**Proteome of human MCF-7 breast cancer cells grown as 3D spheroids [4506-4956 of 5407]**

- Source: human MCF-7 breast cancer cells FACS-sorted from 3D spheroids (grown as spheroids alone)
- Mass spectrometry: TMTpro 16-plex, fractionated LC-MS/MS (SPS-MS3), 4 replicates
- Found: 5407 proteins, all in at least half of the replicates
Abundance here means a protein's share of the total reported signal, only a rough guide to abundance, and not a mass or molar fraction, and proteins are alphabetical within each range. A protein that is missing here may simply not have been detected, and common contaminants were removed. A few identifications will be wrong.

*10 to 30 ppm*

| Symbol | Protein name |
| --- | --- |
| ABCB6 | ATP-binding cassette sub-family B member 6 |
| ABCD3 | ATP-binding cassette sub-family D member 3 |
| ABHD12 | Lysophosphatidylserine lipase ABHD12 |
| ABHD16A | Phosphatidylserine lipase ABHD16A |
| ACD | Adrenocortical dysplasia protein homolog |
| ACP6 | Lysophosphatidic acid phosphatase type 6 |
| ACTR1B | Beta-centractin |
| ADAM17 | Disintegrin and metalloproteinase domain-containing protein 17 |
| ADAM9 | Disintegrin and metalloproteinase domain-containing protein 9 |
| ADGRL2 | Adhesion G protein-coupled receptor L2 |
| AGTRAP | Type-1 angiotensin II receptor-associated protein |
| AHDC1 | Transcription factor Gibbin |
| ALG2 | Alpha-1,3/1,6-mannosyltransferase ALG2 |
| ANAPC7 | Anaphase-promoting complex subunit 7 |
| ANGEL1 | Protein angel homolog 1 |
| ANKLE2 | Ankyrin repeat and LEM domain-containing protein 2 |
| ANKMY2 | Ankyrin repeat and MYND domain-containing protein 2 |
| ANKRD13A | Ankyrin repeat domain-containing protein 13A |
| ANKRD35 | Ankyrin repeat domain-containing protein 35 |
| ANXA8L1 | Annexin A8-like protein 1 |
| APEX2 | DNA-(apurinic or apyrimidinic site) endonuclease 2 |
| APLF | Aprataxin and PNK-like factor |
| APOBEC3F | DNA dC->dU-editing enzyme APOBEC-3F |
| ARFRP1 | ADP-ribosylation factor-related protein 1 |
| ARHGAP24 | Rho GTPase-activating protein 24 |
| ARHGAP31 | Rho GTPase-activating protein 31 |
| ARHGAP44 | Rho GTPase-activating protein 44 |
| ARHGEF10L | Rho guanine nucleotide exchange factor 10-like protein |
| ARHGEF40 | Rho guanine nucleotide exchange factor 40 |
| ARRDC1 | Arrestin domain-containing protein 1 |
| ATRIP | ATR-interacting protein |
| ATXN1 | Ataxin-1 |
| BCL10 | B-cell lymphoma/leukemia 10 |
| BCL7A | B-cell CLL/lymphoma 7 protein family member A |
| BCL9 | B-cell CLL/lymphoma 9 protein |
| BICRA | BRD4-interacting chromatin-remodeling complex-associated protein |
| BIN1 | Myc box-dependent-interacting protein 1 |
| BLOC1S4 | Biogenesis of lysosome-related organelles complex 1 subunit 4 |
| BLOC1S5 | Biogenesis of lysosome-related organelles complex 1 subunit 5 |
| BMERB1 | bMERB domain-containing protein 1 |
| BNIP2 | BCL2/adenovirus E1B 19 kDa protein-interacting protein 2 |
| BRIX1 | Ribosome biogenesis protein BRX1 homolog |
| BSDC1 | BSD domain-containing protein 1 |
| BSPRY | B box and SPRY domain-containing protein |
| BTBD2 | BTB/POZ domain-containing protein 2 |
| C1D | Nuclear nucleic acid-binding protein C1D |
| C5orf22 | UPF0489 protein C5orf22 |
| C8orf33 | UPF0488 protein C8orf33 |
| CAPN9 | Calpain-9 |
| CARD10 | Caspase recruitment domain-containing protein 10 |
| CASP4 | Caspase-4 |
| CASP9 | Caspase-9 |
| CASZ1 | Zinc finger protein castor homolog 1 |
| CCDC120 | Coiled-coil domain-containing protein 120 |
| CCN2 | CCN family member 2 |
| CCNC | Cyclin-C |
| CCNL2 | Cyclin-L2 |
| CDC42EP2 | Cdc42 effector protein 2 |
| CDCA2 | Cell division cycle-associated protein 2 |
| CDK18 | Cyclin-dependent kinase 18 |
| CDR2L | Cerebellar degeneration-related protein 2-like |
| CEBPB | CCAAT/enhancer-binding protein beta |
| CEMIP2 | Cell surface hyaluronidase CEMIP2 |
| CEP135 | Centrosomal protein of 135 kDa |
| CEP152 | Centrosomal protein of 152 kDa |
| CES2 | Cocaine esterase |
| CFAP20 | Cilia- and flagella-associated protein 20 |
| CGNL1 | Cingulin-like protein 1 |
| CHCHD4 | Mitochondrial intermembrane space import and assembly protein 40 |
| CHM | Rab proteins geranylgeranyltransferase component A 1 |
| CHRAC1 | Chromatin accessibility complex protein 1 |
| CHSY1 | Chondroitin sulfate synthase 1 |
| CHURC1 | Protein Churchill |
| CIAO1 | Probable cytosolic iron-sulfur protein assembly protein CIAO1 |
| CISD1 | CDGSH iron-sulfur domain-containing protein 1 |
| CLASRP | CLK4-associating serine/arginine rich protein |
| CMTM6 | CKLF-like MARVEL transmembrane domain-containing protein 6 |
| CNOT7 | CCR4-NOT transcription complex subunit 7 |
| CNST | Consortin |
| COL18A1 | Collagen alpha-1(XVIII) chain |
| COX7A2 | Cytochrome c oxidase subunit 7A2, mitochondrial |
| CPTP | Ceramide-1-phosphate transfer protein |
| CRELD2 | Protein disulfide isomerase CRELD2 |
| CRIPT | Cysteine-rich PDZ-binding protein |
| CRYAB | Alpha-crystallin B chain |
| CSPP1 | Centrosome and spindle pole-associated protein 1 |
| CTIF | CBP80/20-dependent translation initiation factor |
| CTNND2 | Catenin delta-2 |
| CXADR | Coxsackievirus and adenovirus receptor |
| CYC1 | Cytochrome c1, heme protein, mitochondrial |
| DCAF15 | DDB1- and CUL4-associated factor 15 |
| DCAF16 | DDB1- and CUL4-associated factor 16 |
| DDX60 | Probable ATP-dependent RNA helicase DDX60 |
| DENND11 | DENN domain-containing protein 11 |
| DENND4A | C-myc promoter-binding protein |
| DEPDC5 | GATOR1 complex protein DEPDC5 |
| DHODH | Dihydroorotate dehydrogenase (quinone), mitochondrial |
| DHRS4 | Dehydrogenase/reductase SDR family member 4 |
| DHRS7 | Dehydrogenase/reductase SDR family member 7 |
| DNAJB12 | DnaJ homolog subfamily B member 12 |
| DNAJB6 | DnaJ homolog subfamily B member 6 |
| DPH7 | Diphthine methyltransferase |
| DROSHA | Ribonuclease 3 |
| DTX3 | Probable E3 ubiquitin-protein ligase DTX3 |
| DUSP6 | Dual specificity protein phosphatase 6 |
| DYM | Dymeclin |
| DYRK1B | Dual specificity tyrosine-phosphorylation-regulated kinase 1B |
| E2F3 | Transcription factor E2F3 |
| EDRF1 | Erythroid differentiation-related factor 1 |
| EGF | Pro-epidermal growth factor |
| EMC1 | ER membrane protein complex subunit 1 |
| ENG | Endoglin |
| EPCAM | Epithelial cell adhesion molecule |
| ERBB3 | Receptor tyrosine-protein kinase erbB-3 |
| ERCC5 | DNA excision repair protein ERCC-5 |
| ERCC6 | DNA excision repair protein ERCC-6 |
| ERGIC3 | Endoplasmic reticulum-Golgi intermediate compartment protein 3 |
| ERLEC1 | Endoplasmic reticulum lectin 1 |
| ESR1 | Estrogen receptor |
| ESS2 | Splicing factor ESS-2 homolog |
| EXOSC7 | Exosome complex component RRP42 |
| FAAP100 | Fanconi anemia core complex-associated protein 100 |
| FAM111A | Serine protease FAM111A |
| FAM136A | Protein FAM136A |
| FAM234A | Protein FAM234A |
| FAM32A | Protein FAM32A |
| FAM98C | Protein FAM98C |
| FASTKD5 | FAST kinase domain-containing protein 5, mitochondrial |
| FAT1 | Protocadherin Fat 1 |
| FBH1 | F-box DNA helicase 1 |
| FBXL12 | F-box/LRR-repeat protein 12 |
| FBXL20 | F-box/LRR-repeat protein 20 |
| FBXO3 | F-box only protein 3 |
| FBXW11 | F-box/WD repeat-containing protein 11 |
| FBXW5 | F-box/WD repeat-containing protein 5 |
| FHIP1A | FHF complex subunit HOOK-interacting protein 1A |
| FIBP | Acidic fibroblast growth factor intracellular-binding protein |
| FKBP11 | Peptidyl-prolyl cis-trans isomerase FKBP11 |
| FTSJ1 | tRNA (cytidine(32)/guanosine(34)-2'-O)-methyltransferase |
| FXYD3 | FXYD domain-containing ion transport regulator 3 |
| FYTTD1 | UAP56-interacting factor |
| GAREM1 | GRB2-associated and regulator of MAPK protein 1 |
| GAS2L1 | GAS2-like protein 1 |
| GATA4 | Transcription factor GATA-4 |
| GATAD1 | GATA zinc finger domain-containing protein 1 |
| GLE1 | mRNA export factor GLE1 |
| GOSR1 | Golgi SNAP receptor complex member 1 |
| GRN | Progranulin |
| GSPT2 | Eukaryotic peptide chain release factor GTP-binding subunit ERF3B |
| HCFC2 | Host cell factor 2 |
| HDAC7 | Histone deacetylase 7 |
| HEMK2 | Methyltransferase HEMK2 |
| HIVEP3 | Transcription factor HIVEP3 |
| HSD17B7 | 3-keto-steroid reductase/17-beta-hydroxysteroid dehydrogenase 7 |
| HTRA1 | Serine protease HTRA1 |
| ICA1 | Islet cell autoantigen 1 |
| IFTAP | Intraflagellar transport-associated protein |
| ILKAP | Integrin-linked kinase-associated serine/threonine phosphatase 2C |
| INPP1 | Inositol polyphosphate 1-phosphatase |
| INPP4A | Inositol polyphosphate-4-phosphatase type I A |
| INTS11 | Integrator complex subunit 11 |
| INTS5 | Integrator complex subunit 5 |
| IRS2 | Insulin receptor substrate 2 |
| ISG20L2 | Interferon-stimulated 20 kDa exonuclease-like 2 |
| KAT2A | Histone acetyltransferase KAT2A |
| KCMF1 | E3 ubiquitin-protein ligase KCMF1 |
| KCNAB2 | Voltage-gated potassium channel subunit beta-2 |
| KCTD6 | BTB/POZ domain-containing protein KCTD6 |
| KDM5A | Lysine-specific demethylase 5A |
| KIAA0930 | Uncharacterized protein KIAA0930 |
| KIF14 | Kinesin-like protein KIF14 |
| KLHL13 | Kelch-like protein 13 |
| KLHL20 | Kelch-like protein 20 |
| KLHL25 | Kelch-like protein 25 |
| KSR1 | Kinase suppressor of Ras 1 |
| LACC1 | Purine nucleoside phosphorylase LACC1 |
| LAMB3 | Laminin subunit beta-3 |
| LENG1 | Leukocyte receptor cluster member 1 |
| LIAS | Lipoyl synthase, mitochondrial |
| LMTK2 | Serine/threonine-protein kinase LMTK2 |
| LPCAT1 | Lysophosphatidylcholine acyltransferase 1 |
| LRRC14 | Leucine-rich repeat-containing protein 14 |
| LSM14A | Protein LSM14 homolog A |
| LYRM2 | LYR motif-containing protein 2 |
| MACIR | Macrophage immunometabolism regulator |
| MAN1C1 | Mannosyl-oligosaccharide 1,2-alpha-mannosidase IC |
| MANEA | Glycoprotein endo-alpha-1,2-mannosidase |
| MAOB | Amine oxidase [flavin-containing] B |
| MAP3K1 | Mitogen-activated protein kinase kinase kinase 1 |
| MAP3K20 | Mitogen-activated protein kinase kinase kinase 20 |
| MAST4 | Microtubule-associated serine/threonine-protein kinase 4 |
| MBNL1 | Muscleblind-like protein 1 |
| MCM10 | Protein MCM10 homolog |
| ME3 | NADP-dependent malic enzyme, mitochondrial |
| MED10 | Mediator of RNA polymerase II transcription subunit 10 |
| MED13L | Mediator of RNA polymerase II transcription subunit 13-like |
| MED20 | Mediator of RNA polymerase II transcription subunit 20 |
| MED23 | Mediator of RNA polymerase II transcription subunit 23 |
| MED27 | Mediator of RNA polymerase II transcription subunit 27 |
| METTL17 | Ribosome assembly protein METTL17, mitochondrial |
| METTL21A | Protein N-lysine methyltransferase METTL21A |
| MEX3C | RNA-binding E3 ubiquitin-protein ligase MEX3C |
| MFF | Mitochondrial fission factor |
| MIB2 | E3 ubiquitin-protein ligase MIB2 |
| MIER2 | Mesoderm induction early response protein 2 |
| MIGA2 | Mitoguardin 2 |
| MKRN2 | E3 ubiquitin-protein ligase makorin-2 |
| MORC4 | MORC family CW-type zinc finger protein 4 |
| MRPS11 | Small ribosomal subunit protein uS11m |
| MRPS24 | Small ribosomal subunit protein uS3m |
| MRPS34 | Small ribosomal subunit protein mS34 |
| MSANTD2 | Myb/SANT-like DNA-binding domain-containing protein 2 |
| MTMR9 | Myotubularin-related protein 9 |
| MUS81 | Structure-specific endonuclease subunit MUS81 |
| MYSM1 | Deubiquitinase MYSM1 |
| NACC1 | Nucleus accumbens-associated protein 1 |
| NCAPG2 | Condensin-2 complex subunit G2 |
| NDEL1 | Nuclear distribution protein nudE-like 1 |
| NDUFA13 | NADH dehydrogenase [ubiquinone] 1 alpha subcomplex subunit 13 |
| NDUFS5 | NADH dehydrogenase [ubiquinone] iron-sulfur protein 5 |
| NGRN | Neugrin |
| NLE1 | Notchless protein homolog 1 |
| NR2C2 | Nuclear receptor subfamily 2 group C member 2 |
| NRXN2 | Neurexin-2 |
| NSMCE1 | Non-structural maintenance of chromosomes element 1 homolog |
| NT5C3B | 7-methylguanosine phosphate-specific 5'-nucleotidase |
| NUDT2 | Bis(5'-nucleosyl)-tetraphosphatase [asymmetrical] |
| NXT2 | NTF2-related export protein 2 |
| OFD1 | Centriole and centriolar satellite protein OFD1 |
| OLFML3 | Olfactomedin-like protein 3 |
| OSGEPL1 | tRNA N6-adenosine threonylcarbamoyltransferase, mitochondrial |
| OTUD5 | OTU domain-containing protein 5 |
| PACS2 | Phosphofurin acidic cluster sorting protein 2 |
| PAGR1 | PAXIP1-associated glutamate-rich protein 1 |
| PAN2 | PAN2-PAN3 deadenylation complex catalytic subunit PAN2 |
| PAPOLG | Poly(A) polymerase gamma |
| PAXIP1 | PAX-interacting protein 1 |
| PCID2 | PCI domain-containing protein 2 |
| PHAF1 | Phagosome assembly factor 1 |
| PHETA1 | Sesquipedalian-1 |
| PHF13 | PHD finger protein 13 |
| PIAS3 | E3 SUMO-protein ligase PIAS3 |
| PICK1 | PRKCA-binding protein |
| PIGK | GPI-anchor transamidase |
| PIGS | GPI-anchor transamidase component PIGS |
| PIK3R4 | Phosphoinositide 3-kinase regulatory subunit 4 |
| PITPNC1 | Cytoplasmic phosphatidylinositol transfer protein 1 |
| PKNOX1 | Homeobox protein PKNOX1 |
| PLEKHJ1 | Pleckstrin homology domain-containing family J member 1 |
| PNPLA6 | Patatin-like phospholipase domain-containing protein 6 |
| PODXL | Podocalyxin |
| POLA2 | DNA polymerase alpha subunit B |
| POLE | DNA polymerase epsilon catalytic subunit A |
| POLR2D | DNA-directed RNA polymerase II subunit RPB4 |
| POLR2I | DNA-directed RNA polymerase II subunit RPB9 |
| POLR2K | DNA-directed RNA polymerases I, II, and III subunit RPABC4 |
| POLR2L | DNA-directed RNA polymerases I, II, and III subunit RPABC5 |
| POLR3F | DNA-directed RNA polymerase III subunit RPC6 |
| PPFIA3 | Liprin-alpha-3 |
| PPM1E | Protein phosphatase 1E |
| PPP1R37 | Protein phosphatase 1 regulatory subunit 37 |
| PRDM15 | PR domain zinc finger protein 15 |
| PROCR | Endothelial protein C receptor |
| PRXL2B | Prostamide/prostaglandin F synthase |
| PTBP2 | Polypyrimidine tract-binding protein 2 |
| PXK | PX domain-containing protein kinase-like protein |
| R3HDM2 | R3H domain-containing protein 2 |
| RAB11FIP4 | Rab11 family-interacting protein 4 |
| RAB8A | Ras-related protein Rab-8A |
| RABGAP1L | Rab GTPase-activating protein 1-like |
| RABGGTB | Geranylgeranyl transferase type-2 subunit beta |
| RAP1GAP2 | Rap1 GTPase-activating protein 2 |
| RASA3 | Ras GTPase-activating protein 3 |
| RBBP9 | Serine hydrolase RBBP9 |
| RBM4B | RNA-binding protein 4B |
| RBMX2 | RNA-binding motif protein, X-linked 2 |
| RC3H2 | Roquin-2 |
| RCC1L | RCC1-like G exchanging factor-like protein |
| RDH11 | Retinol dehydrogenase 11 |
| RET | Proto-oncogene tyrosine-protein kinase receptor Ret |
| REXO4 | RNA exonuclease 4 |
| RFTN1 | Raftlin |
| RGS12 | Regulator of G-protein signaling 12 |
| RGS19 | Regulator of G-protein signaling 19 |
| RHOA | Transforming protein RhoA |
| RILPL1 | RILP-like protein 1 |
| RMI2 | RecQ-mediated genome instability protein 2 |
| RNASEH1 | Ribonuclease H1 |
| RNF169 | E3 ubiquitin-protein ligase RNF169 |
| RPF2 | Ribosome production factor 2 homolog |
| RPL29 | Large ribosomal subunit protein eL29 |
| RPL37A | Large ribosomal subunit protein eL43 |
| RPLP1 | Large ribosomal subunit protein P1 |
| RPP25 | Ribonuclease P protein subunit p25 |
| RPS6KC1 | Ribosomal protein S6 kinase delta-1 |
| RRN3 | RNA polymerase I-specific transcription initiation factor RRN3 |
| RRP8 | Ribosomal RNA-processing protein 8 |
| RUSC1 | AP-4 complex accessory subunit RUSC1 |
| RXRB | Retinoic acid receptor RXR-beta |
| SCAMP4 | Secretory carrier-associated membrane protein 4 |
| SDC4 | Syndecan-4 |
| SDHAF4 | Succinate dehydrogenase assembly factor 4, mitochondrial |
| SESTD1 | SEC14 domain and spectrin repeat-containing protein 1 |
| SH3BP5L | SH3 domain-binding protein 5-like |
| SH3PXD2A | SH3 and PX domain-containing protein 2A |
| SH3RF1 | E3 ubiquitin-protein ligase SH3RF1 |
| SIAH2 | E3 ubiquitin-protein ligase SIAH2 |
| SIPA1 | Signal-induced proliferation-associated protein 1 |
| SLC17A5 | Sialin |
| SLC35E1 | Solute carrier family 35 member E1 |
| SLC7A6OS | Probable RNA polymerase II nuclear localization protein SLC7A6OS |
| SMAD2 | Mothers against decapentaplegic homolog 2 |
| SMAGP | Small cell adhesion glycoprotein |
| SMARCD3 | SWI/SNF-related matrix-associated actin-dependent regulator of chromatin subfamily D member 3 |
| SMURF2 | E3 ubiquitin-protein ligase SMURF2 |
| SNAPC4 | snRNA-activating protein complex subunit 4 |
| SNTB1 | Beta-1-syntrophin |
| SOS1 | Son of sevenless homolog 1 |
| SPDEF | SAM pointed domain-containing Ets transcription factor |
| STAMBPL1 | AMSH-like protease |
| STK32C | Serine/threonine-protein kinase 32C |
| STX10 | Syntaxin-10 |
| STYX | Serine/threonine/tyrosine-interacting protein |
| SULF1 | Extracellular sulfatase Sulf-1 |
| SULT1A1 | Sulfotransferase 1A1 |
| SYNPO | Synaptopodin |
| TAF5 | Transcription initiation factor TFIID subunit 5 |
| TAGLN3 | Transgelin-3 |
| TBC1D20 | TBC1 domain family member 20 |
| TBCK | TBC domain-containing protein kinase-like protein |
| TCHP | Trichoplein keratin filament-binding protein |
| TEAD3 | Transcriptional enhancer factor TEF-5 |
| TFPT | TCF3 fusion partner |
| TGFBR2 | TGF-beta receptor type-2 |
| THNSL1 | Threonine synthase-like 1 |
| THNSL2 | Threonine synthase-like 2 |
| THY1 | Thy-1 membrane glycoprotein |
| TIMM50 | Mitochondrial import inner membrane translocase subunit TIM50 |
| TINF2 | TERF1-interacting nuclear factor 2 |
| TLR2 | Toll-like receptor 2 |
| TMCC1 | Transmembrane and coiled-coil domains protein 1 |
| TMEM33 | Transmembrane protein 33 |
| TMOD1 | Tropomodulin-1 |
| TMSB10 | Thymosin beta-10 |
| TNFRSF21 | Tumor necrosis factor receptor superfamily member 21 |
| TONSL | Tonsoku-like protein |
| TOP3A | DNA topoisomerase 3-alpha |
| TOR2A | Torsin-2A |
| TPBG | Trophoblast glycoprotein |
| TPPP | Tubulin polymerization-promoting protein |
| TPRKB | EKC/KEOPS complex subunit TPRKB |
| TRAF4 | TNF receptor-associated factor 4 |
| TRIM41 | E3 ubiquitin-protein ligase TRIM41 |
| TRMT11 | tRNA (guanine(10)-N(2))-methyltransferase TRMT11 |
| TRMT13 | tRNA:m(4)X modification enzyme TRM13 homolog |
| TRMT2A | tRNA (uracil-5-)-methyltransferase homolog A |
| TRMU | Mitochondrial tRNA-specific 2-thiouridylase 1 |
| TSPYL1 | Testis-specific Y-encoded-like protein 1 |
| TTC7A | Tetratricopeptide repeat protein 7A |
| TTL | Tubulin--tyrosine ligase |
| TXNRD3 | Thioredoxin reductase 3 |
| UBASH3B | Ubiquitin-associated and SH3 domain-containing protein B |
| UBE2G2 | Ubiquitin-conjugating enzyme E2 G2 |
| UBE3B | Ubiquitin-protein ligase E3B |
| UBL7 | Ubiquitin-like protein 7 |
| UBP1 | Upstream-binding protein 1 |
| UBXN4 | UBX domain-containing protein 4 |
| UHMK1 | Serine/threonine-protein kinase Kist |
| UHRF2 | E3 ubiquitin-protein ligase UHRF2 |
| UNC13B | Protein unc-13 homolog B |
| USP28 | Ubiquitin carboxyl-terminal hydrolase 28 |
| VPS72 | Vacuolar protein sorting-associated protein 72 homolog |
| WDFY1 | WD repeat and FYVE domain-containing protein 1 |
| WDR76 | WD repeat-containing protein 76 |
| WDTC1 | WD and tetratricopeptide repeats protein 1 |
| WRAP73 | WD repeat-containing protein WRAP73 |
| WRN | Bifunctional 3'-5' exonuclease/ATP-dependent helicase WRN |
| WWTR1 | WW domain-containing transcription regulator protein 1 |
| YIPF3 | Protein YIPF3 |
| ZBED1 | E3 SUMO-protein ligase ZBED1 |
| ZBTB1 | Zinc finger and BTB domain-containing protein 1 |
| ZCCHC4 | rRNA N(6)-adenosine-methyltransferase ZCCHC4 |
| ZFAND1 | AN1-type zinc finger protein 1 |
| ZFYVE19 | Abscission/NoCut checkpoint regulator |
| ZKSCAN1 | Zinc finger protein with KRAB and SCAN domains 1 |
| ZNF22 | Zinc finger protein 22 |
| ZNF24 | Zinc finger protein 24 |
| ZNF512B | Zinc finger protein 512B |
| ZNF800 | Zinc finger protein 800 |
| ZWILCH | Protein zwilch homolog |

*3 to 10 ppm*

| Gene | Description |
| --- | --- |
| AP5B1 | AP-5 complex subunit beta-1 |
| ATRN | Attractin |
| C6orf132 | Uncharacterized protein C6orf132 |
| C7orf25 | UPF0415 protein C7orf25 |
| CEP192 | Centrosomal protein of 192 kDa |
| CHML | Rab proteins geranylgeranyltransferase component A 2 |
| CORO2B | Coronin-2B |
| CSRP1 | Cysteine and glycine-rich protein 1 |
| DPH1 | 2-(3-amino-3-carboxypropyl)histidine synthase subunit 1 |
| EBF3 | Transcription factor COE3 |
| ENPP4 | Bis(5'-adenosyl)-triphosphatase ENPP4 |
| EXOSC4 | Exosome complex component RRP41 |
| EYA3 | Protein phosphatase EYA3 |
| FAM107B | Protein FAM107B |
| FBXL19 | F-box/LRR-repeat protein 19 |
| FBXO28 | F-box only protein 28 |
| FBXW8 | F-box/WD repeat-containing protein 8 |
| FERMT1 | Fermitin family homolog 1 |
| FHIP2B | FHF complex subunit HOOK-interacting protein 2B |
| FRMD8 | FERM domain-containing protein 8 |
| GPN3 | GPN-loop GTPase 3 |
| GTF2E1 | General transcription factor IIE subunit 1 |
| HAUS1 | HAUS augmin-like complex subunit 1 |
| HLA-C | HLA class I histocompatibility antigen, C alpha chain |
| HMCES | Abasic site processing protein HMCES |
| INTS12 | Integrator complex subunit 12 |
| ITPR1 | Inositol 1,4,5-trisphosphate-gated calcium channel ITPR1 |
| KATNAL1 | Katanin p60 ATPase-containing subunit A-like 1 |
| L3MBTL2 | Lethal(3)malignant brain tumor-like protein 2 |
| LAMTOR5 | Ragulator complex protein LAMTOR5 |
| LIPA | Lysosomal acid lipase/cholesteryl ester hydrolase |
| LSM8 | U6 snRNA-associated Sm-like protein LSm8 |
| MALSU1 | Mitochondrial assembly of ribosomal large subunit protein 1 |
| MBLAC2 | Acyl-coenzyme A thioesterase MBLAC2 |
| MINDY1 | Ubiquitin carboxyl-terminal hydrolase MINDY-1 |
| NDUFAF1 | Complex I intermediate-associated protein 30, mitochondrial |
| NMRK1 | Nicotinamide riboside kinase 1 |
| NTAQ1 | Protein N-terminal glutamine amidohydrolase |
| PAM | Peptidyl-glycine alpha-amidating monooxygenase |
| PDSS2 | All trans-polyprenyl-diphosphate synthase PDSS2 |
| PPP1R16A | Protein phosphatase 1 regulatory subunit 16A |
| PRELID3B | PRELI domain containing protein 3B |
| PRKD1 | Serine/threonine-protein kinase D1 |
| PRXL2C | Peroxiredoxin-like 2C |
| RAB22A | Ras-related protein Rab-22A |
| RAB3IP | Rab-3A-interacting protein |
| RFXAP | Regulatory factor X-associated protein |
| RHOT2 | Mitochondrial Rho GTPase 2 |
| SCRN2 | Secernin-2 |
| SDK1 | Protein sidekick-1 |
| SHKBP1 | SH3KBP1-binding protein 1 |
| SLC12A9 | Solute carrier family 12 member 9 |
| SLC27A4 | Long-chain fatty acid transport protein 4 |
| STAP2 | Signal-transducing adaptor protein 2 |
| TOMM20 | Mitochondrial import receptor subunit TOM20 homolog |
| TRIM47 | E3 ubiquitin-protein ligase TRIM47 |
| TRIM56 | E3 ubiquitin-protein ligase TRIM56 |
| TUSC2 | Tumor suppressor candidate 2 |
| UBQLN4 | Ubiquilin-4 |
| YPEL5 | Protein yippee-like 5 |
| ZFC3H1 | Zinc finger C3H1 domain-containing protein |